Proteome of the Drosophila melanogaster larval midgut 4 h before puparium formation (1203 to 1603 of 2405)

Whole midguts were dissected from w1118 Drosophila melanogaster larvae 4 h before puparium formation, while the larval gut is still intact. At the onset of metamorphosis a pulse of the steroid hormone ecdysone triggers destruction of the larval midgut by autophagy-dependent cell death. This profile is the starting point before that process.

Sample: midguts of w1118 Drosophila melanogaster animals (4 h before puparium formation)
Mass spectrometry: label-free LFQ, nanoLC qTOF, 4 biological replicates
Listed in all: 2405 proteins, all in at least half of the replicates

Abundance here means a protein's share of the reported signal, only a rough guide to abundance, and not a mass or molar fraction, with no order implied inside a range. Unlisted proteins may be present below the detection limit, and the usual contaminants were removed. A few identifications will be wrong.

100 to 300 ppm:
AdSL Adenylosuccinate lyase
BEST:GH09393 UDP-glucuronosyltransferase
BG:DS00797.2 CG9008, isoform E
Caf1-55 Chromatin assembly factor 1 p55 subunit
CAH1 Carbonic anhydrase 1
CG11334 Methylthioribose-1-phosphate isomerase
CG7483 Eukaryotic initiation factor 4A-III
Cyp12e1 Probable cytochrome P450 12e1, mitochondrial
Desat1 Fatty acid desaturase
dia Protein diaphanous
dj-1beta Protein dj-1beta
Dmel\CG10472 RE65433p
Dmel\CG1486 CG1486, isoform A
Dmel\CG31548 Ketoreductase domain-containing protein
Dmel\CG6567 palmitoyl-protein hydrolase
Dmel\CG7702 CG7702, isoform A
Dmel\CG8664 CG8664, isoform A
eIF1 Eukaryotic translation initiation factor eIF1
fbl Fumble, isoform B
garz Gartenzwerg, isoform A
GCC185 FI04457p
Hykk Hydroxylysine kinase
Jon25Bi Serine protease SER4
mop Myopic
mtgo LD30602p
Npl4 Nuclear protein localization protein 4 homolog
Nrd1 FI23714p1
Q9VZW7 SD01848p, partial
QIL1 MICOS complex subunit MIC13 homolog QIL1
Rbp1 RNA-binding protein 1
RpL36A IP17351p
rush Pleckstrin homology domain-containing family F member 1 homolog
Sac1 Phosphatidylinositol-3-phosphatase SAC1
shep Protein alan shepard
Vha100-1 V-type proton ATPase subunit a

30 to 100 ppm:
13506 FI23916p1
152078_at glutaryl-CoA dehydrogenase (ETF)
4E-T Eukaryotic translation initiation factor 4E transporter
A8JQV1 Uncharacterized protein, isoform C
ABB54750.1 Dicer-2, partial
ABCB7 ABCB7, isoform B
Acbp3 CG8628, isoform A
Acsx4 Acyl-CoA synthetase X4
Adi1 Acireductone dioxygenase
Ag5r Antigen 5-related, isoform A
AIF Putative apoptosis-inducing factor 1, mitochondrial
AIMP2 Probable aminoacyl tRNA synthase complex-interacting multifunctional protein 2
Alg-2 Apoptosis-linked gene-2
alph Alphabet, isoform A
alpha-Est1 Alpha-Esterase-1
alpha-Est10 Carboxylic ester hydrolase
alpha-Est3 Alpha-Esterase-3, isoform A
alpha-PheRS Phenylalanine--tRNA ligase alpha subunit
anon-37B-2 Calcium load-activated calcium channel
anon-WO0172774.24 UBX domain-containing protein 4
Anp32a Acidic leucine-rich nuclear phosphoprotein 32 family member A
AnxB11 Annexin B11
Aos1 Smt3 activating enzyme 1
AP-2mu Adaptor protein complex 2, mu subunit, isoform A
Aprt Adenine phosphoribosyltransferase
Ar6 NADP-dependent oxidoreductase domain-containing protein
Arc42 Short-chain specific acyl-CoA dehydrogenase, mitochondrial
ArfGAP3 ADP-ribosylation factor GTPase activating protein 3, isoform E
Arl8 ADP-ribosylation factor-like protein 8
Arpc3A Actin-related protein 2/3 complex subunit 3
Arpc3B Actin-related protein 2/3 complex subunit 3
Arpc5 Actin-related protein 2/3 complex subunit 5
Ars2 Serrate RNA effector molecule homolog
Art1 Arginine methyltransferase 1
AspRS-m Aspartyl-tRNA synthetase, mitochondrial, isoform A
Ass Argininosuccinate synthase
Atg18a Autophagy-related 18a, isoform F
Atox1 Atox1, isoform A
baf Barrier-to-autointegration factor
BcDNA:LP01183 CG8661 protein
BcDNA:RE41194 GEO07745p1
BcDNA:RH17411 GEO09647p1
Bckdha 2-oxoisovalerate dehydrogenase subunit alpha
Bet3 BET3 ortholog
betaggt-I Beta subunit of type I geranylgeranyl transferase, isoform B
BicD Protein bicaudal D
blp Mitochondrial import inner membrane translocase subunit Tim16
bur Burgundy, isoform B
CalpB Calpain-B
Capr Caprin homolog
caz RNA-binding protein cabeza
Cbp80 Nuclear cap-binding protein subunit 1
Cbs Cystathionine beta-synthase
CCG31673 Glyoxylate reductase/hydroxypyruvate reductase
CDase Neutral ceramidase
Cdk5 Cyclin-dependent kinase 5 homolog
Cds Phosphatidate cytidylyltransferase, photoreceptor-specific
CG10417 Probable protein phosphatase CG10417
CG10467-RA Aldose 1-epimerase
CG10509 GH03649p
CG11005 LD44221p
CG11134 Probable methylthioribulose-1-phosphate dehydratase
CG11470 Uncharacterized protein, isoform A
cg1316 RE70333p
CG15533 Sphingomyelin phosphodiesterase
CG1598 ATPase ASNA1 homolog
Cg17746 protein-serine/threonine phosphatase
CG18861 Apollo, isoform B
CG2200 Probable alpha-aspartyl dipeptidase
CG2811 Putative gamma-glutamylcyclotransferase CG2811
CG30022;CG30023 Persulfide dioxygenase ETHE1, mitochondrial
CG31729 Phospholipid-transporting ATPase
CG32500 NFU1 iron-sulfur cluster scaffold homolog, mitochondrial
CG3760 Protein CDV3 homolog
CG4019-RC CG4019, isoform A
CG4538-RA CG4538, isoform A
CG5045 ATP-dependent Clp protease proteolytic subunit
CG5382 Zinc finger protein-like 1 homolog
CG6236-RA CG6236, isoform A
CG7322 CG7322, isoform A
CG7611 WD repeat-containing protein 26 homolog
CG8635 Zinc finger CCCH domain-containing protein 15 homolog
CG9231 UPF0389 protein CG9231
CG9338 UPAR/Ly6 domain-containing protein CG9338
CG9471-RA CG9471, isoform A
Ciao1 Probable cytosolic iron-sulfur protein assembly protein Ciao1
CIAPIN1 Anamorsin homolog
ck Myosin-VIIa
CkIalpha Casein kinase I isoform alpha
CkIIbeta Casein kinase II subunit beta
Clect27 C-type lectin 27kD, isoform A
Cog1 Conserved oligomeric Golgi complex subunit 1
Cog4 Conserved oligomeric Golgi complex subunit 4
Cog6 Conserved oligomeric Golgi complex subunit 6
Cog7 Conserved oligomeric Golgi complex subunit 7
Cp190 Centrosome-associated zinc finger protein Cp190
Csat Csat, isoform B
CSN4 COP9 signalosome complex subunit 4
CT24026 CG7997, isoform A
Cul1 Cullin homolog 1
Cyfip Cytoplasmic FMR1-interacting protein
Cyp28d1 Probable cytochrome P450 28d1
Cyp28d2 Probable cytochrome P450 28d2
Cyp4d1 Cytochrome P450 4d1
Cyp4e2 Cytochrome P450 4e2
Cyp6a23 Probable cytochrome P450 6a23
cyri GH09096p
Dap160 Dynamin associated protein 160, isoform H
Dcps m7GpppX diphosphatase
Ddrgk1 DDRGK domain-containing protein 1
DENR Density-regulated protein homolog
DhpD Guanine deaminase
Dic1 BcDNA.GH02431
Dlc90F Dynein light chain Tctex-type
Dlic Dynein light intermediate chain, isoform A
Dmel\CG10413 Solute carrier family 12 member 9
Dmel\CG10911 RE12410p
Dmel\CG11162 Fatty acid hydroxylase domain-containing protein
Dmel\CG1265 Solute carrier family 66 member 3
Dmel\CG13325 GH20325p
Dmel\CG14095 Uncharacterized protein
Dmel\CG15739 RE04130p
Dmel\CG15773 Uncharacterized protein, isoform A
Dmel\CG15784 IP13321p
Dmel\CG1703 CG1703, isoform A
Dmel\CG17272 Myosin-2 essential light chain
Dmel\CG1941 CG1941, isoform A
Dmel\CG2233 GH20802p
Dmel\CG32069 Immediate early response 3-interacting protein 1
Dmel\CG3226 Calcyclin-binding protein
Dmel\CG33127 IP10114p
Dmel\CG33346 Endonuclease
Dmel\CG34026 GEO11136p1
Dmel\CG4594 CG4594, isoform A
Dmel\CG4598 CG4598, isoform A
Dmel\CG4849 116 kDa U5 small nuclear ribonucleoprotein component
Dmel\CG5023 GH21596p
Dmel\CG5126 LD42035p
Dmel\CG5510 RE50040p
Dmel\CG5828 CG5828, isoform A
Dmel\CG5973 CG5973, isoform A
Dmel\CG6283 RE56633p
Dmel\CG6484 GH21490p
Dmel\CG6830 RE03989p
Dmel\CG6834 FI23918p1
Dmel\CG7272 Sugar transporter SWEET
Dmel\CG7789 3'(2'),5'-bisphosphate nucleotidase 1
Dmel\CG7806 LD42916p
Dmel\CG7966 Methanethiol oxidase
Dmel\CG8066 CG8066, isoform A
Dmel\CG8560 CG8560, isoform A
dod Putative peptidyl-prolyl cis-trans isomerase dodo
dp Dumpy, isoform X
Dref DNA replication-related element factor, isoform A
drk Growth factor receptor-bound protein 2
Ect3 Beta-galactosidase
EG:BACR7A4.9 Gamma-butyrobetaine dioxygenase
Egm Complex I assembly factor Egm, mitochondrial
Ehbp1 Eps15 homology domain containing protein-binding protein 1, isoform G
eIF2A Eukaryotic translation initiation factor 2A
eIF3j Eukaryotic translation initiation factor 3 subunit J
eIF6 Eukaryotic translation initiation factor 6
Elp4 Elongator complex protein 4
Elp6 Elongator complex protein 6
emp Epithelial membrane protein, isoform E
Enoph Enolase-phosphatase E1
Ero1L Ero1-like protein
Flo1 Flotillin-1
Flo2 Flotillin-2
flw Serine/threonine-protein phosphatase beta isoform
fon Fondue, isoform A
fu12 1-acyl-sn-glycerol-3-phosphate acyltransferase
fwe Calcium channel flower
Galk GH11113p
Galphai G protein alpha i subunit
Gart Trifunctional purine biosynthetic protein adenosine-3
GCC88 GCC88 ortholog
Ge-1 Enhancer of mRNA-decapping protein 4 homolog
Ggamma1 Guanine nucleotide-binding protein subunit gamma-1
GILT1 GILT-like protein 1
Gint3 GDI interacting protein 3, isoform B
gish non-specific serine/threonine protein kinase
glo AT27789p
Glys Glycogen [starch] synthase
GM130 Golgi matrix protein 130 kD ortholog
Gmppa Mannose-1-phosphate guanylyltransferase regulatory subunit alpha
Gnpda Glucosamine-6-phosphate deaminase
Gos28 Golgi SNAP receptor complex member 1
Gp150 Gp150, isoform E
GstE11 Glutathione S transferase E11, isoform A
GstE13 Glutathione S transferase E13, isoform A
HDAC1 Histone deacetylase HDAC1
Hem Membrane-associated protein Hem
hfp Poly(U)-binding-splicing factor hfp
HmgZ High mobility group protein Z
Ho Heme oxygenase
hook Protein hook
Hou Houki
Hsp27 Heat shock protein 27
Ifrd1 Interferon-related developmental regulator 1
Inx7 Innexin inx7
Ipo9 Importin-9
Itgbn Integrin beta-nu
Ivd Isovaleryl-CoA dehydrogenase, mitochondrial
Kaz-m1 Enhancer of split M1 protein
Kdsr 3-dehydrosphinganine reductase
kraken Probable serine hydrolase
l(2)01289 L(2)01289 H9 form
l(2)k14710 Lethal (2) k14710, isoform B
Lamtor3 Ragulator complex protein LAMTOR3 homolog
lark RNA-binding protein lark
LD24471 CG4882, isoform A
Ldh L-lactate dehydrogenase
lig Protein lingerer
LP05416 CG7916 protein
Lpin Lipin isoform J
LqfR LqfR-L
Lsd-2 Lipid storage droplets surface-binding protein 2
Lsp2 Larval serum protein 2
M9PB89 Uncharacterized protein, isoform B
Mal-A5 alpha-glucosidase
Marc RH59033p
mbf1 Multiprotein Bridging Factor 1
mbo Nuclear pore complex protein Nup88
Mccc1 CG2118, isoform B
Mccc2 Probable methylcrotonoyl-CoA carboxylase beta chain, mitochondrial
MCTS1 Malignant T-cell-amplified sequence 1 homolog
mdu Meduse
mfas MIP15217p
mge Mitochondrial import receptor subunit TOM22 homolog
mgr Prefoldin subunit 3
Mkk4 MAP kinase kinase 4
Mob4 MOB kinase activator-like 4
Mpc1 Mitochondrial pyruvate carrier 1
Mppa Mitochondrial-processing peptidase subunit alpha
mRpL12 GM03767p
mRpL44 Mitochondrial ribosomal protein L44
Mtap S-methyl-5'-thioadenosine phosphorylase
mtd Mustard, isoform M
mtm phosphatidylinositol-3,5-bisphosphate 3-phosphatase
Muc96D Mucin 96D
Nagk CG6218, isoform A
Naglu Alpha-N-acetylglucosaminidase
Naprt Nicotinate phosphoribosyltransferase
Nasp Nuclear autoantigenic sperm protein homolog
ND-15 GH23780p
ND-MWFE NADH dehydrogenase [ubiquinone] 1 alpha subcomplex subunit 1
nero Deoxyhypusine hydroxylase
NHP2 H/ACA ribonucleoprotein complex subunit 2
NO66 Bifunctional lysine-specific demethylase and histidyl-hydroxylase NO66
Nopp140 Nopp140, isoform F
Not1 Not1, isoform F
Nup107 Nuclear pore complex protein Nup107
Nup154 Nuclear pore complex protein Nup154
Nup160 Nuclear pore complex protein Nup160 homolog
Nup214 Nuclear pore complex protein Nup214
Nup50 Nuclear pore complex protein Nup50
Nup98-96 Nuclear pore complex protein Nup98-Nup96
Oatp33Eb Organic anion transporting polypeptide 33Eb
Orct Organic cation transporter protein
Ostm1 GH26007p
P5CDh1 Delta-1-Pyrroline-5-carboxylate dehydrogenase 1, isoform A
Pabp2 Polyadenylate-binding protein 2
Paics Bifunctional phosphoribosylaminoimidazole carboxylase/phosphoribosylaminoimidazole succinocarboxamide synthetase
Papss Bifunctional ATP sulfurylase/APS kinase
parvin GH23568p
Pax Paxillin, isoform B
Pbgs Delta-aminolevulinic acid dehydratase
Pect Phosphoethanolamine cytidylyltransferase, isoform D
Pex14 Peroxin 14
Pex19 Peroxin 19, isoform A
Pex3 Peroxisomal biogenesis factor 3
Pfdn2 Probable prefoldin subunit 2
PI4KIIIalpha Phosphatidylinositol 4-kinase III alpha, isoform C
pinta Retinol-binding protein pinta
PIP4K Phosphatidylinositol 5-phosphate 4-kinase, isoform A
Pka-C1 cAMP-dependent protein kinase catalytic subunit 1
Plap Phospholipase A2 activator protein, isoform A
PlexA Plexin A, isoform F
pod1 Coronin
Polr2B DNA-directed RNA polymerase II subunit RPB2
pont RuvB-like helicase 1
PPP4R2r Serine/threonine-protein phosphatase 4 regulatory subunit 2
Ppt1 Palmitoyl-protein thioesterase 1
pr 6-pyruvoyl tetrahydrobiopterin synthase
Prp19 Pre-mRNA-processing factor 19
Prp8 Pre-mRNA-processing-splicing factor 8
PSMG1 Proteasome assembly chaperone 1
pzg LD15904p
Q8SY77 CG3566, isoform C
Q9VC89 CG6454, isoform D
Q9VL57 CG4658, isoform A
Q9VMK9 CG9044, isoform B
Q9VP46 CG7324, isoform A
Q9VT68 CG6707, isoform B
qua Villin-like protein quail
r-l Uridine 5'-monophosphate synthase
Rab8 LD44762p
RanBPM Ran-binding proteins 9/10 homolog
Rat1 5'-3' exoribonuclease 2 homolog
Rbcn-3B EG:86E4.3 protein
Ref1 LD24793p
RhoGAP68F Rho GTPase-activating protein 68F
RhoGAP92B Rho GTPase-activating protein 92B
RPA1 Replication protein A 70 kDa DNA-binding subunit
RPA2 CG9273 protein
RpL37-1 Large ribosomal subunit protein eL37A
rudhira Breast carcinoma-amplified sequence 3 homolog
Sclp LP11415p
Scox AT19154p
ScpX Sterol carrier protein x
scramb1 Scramblase 1, isoform C
scrib Protein lap4
Sdb SAXO downstream of blistered
Sec71 LD29171p
SF2 LD40489p
Sf3b3 Splicing factor 3B subunit 3
slgA Proline dehydrogenase 1, mitochondrial
SmD2 Probable small nuclear ribonucleoprotein Sm D2
smid MIP20544p
SNF4Agamma LD22662p
Snx3 Sorting nexin-3
Sod3 Extracellular superoxide dismutase [Cu-Zn]
Src42A Tyrosine-protein kinase Src42A
Srlp LP03547p
Srp19 Signal recognition particle 19 kDa protein
SrpRbeta Signal recognition particle receptor subunit beta
Stat92E Signal transducer and transcription activator
Su(var)205 Heterochromatin protein 1
Sucb Succinate-CoA ligase subunit beta
Syp Syncrip, isoform R
Syx8 Syntaxin 8
TBC1D23 TBC1 domain family member 23
TM9SF2 Transmembrane 9 superfamily member
TM9SF4 Transmembrane 9 superfamily member
tobi RE74917p
Tom20 LD34461p
Tom40 Mitochondrial import receptor subunit TOM40 homolog 1
TpnC25D GEO07854p1
Trap1 Hsp90-related protein TRAP1
trsn Translin
TSG101 Tumor suppressor protein 101
Tsp42Ec Tetraspanin
tud Protein tudor
twf Twinfilin
U2af38 Splicing factor U2af 38 kDa subunit
Ubc4 Ubiquitin-conjugating enzyme E2-22 kDa
UbcE2H Ubiquitin-conjugating enzyme E2 H
Ube4B CG9934, isoform A
Ubr1 E3 ubiquitin-protein ligase UBR1
Ufm1 Ubiquitin-fold modifier 1
UK114 RutC family protein UK114
unc-45 FI21225p1
UQCR-6.4 GEO11443p1
Vamp7 Vesicle-associated membrane protein 7
Vha100-4 V-type proton ATPase subunit a
VhaM9.7-b V-type proton ATPase subunit
vimar GTPase-GDP dissociation stimulator vimar
vnc N-terminal amino-acid N(alpha)-acetyltransferase NatA
Vps20 Vacuolar protein sorting 20, isoform A
Vps45 Vacuolar protein sorting-associated protein 45
Vps60 Charged multivesicular body protein 5
wdp Protein windpipe
X2J957 Uncharacterized protein, isoform B
zda CG5482, isoform A
Zw10 Centromere/kinetochore protein zw10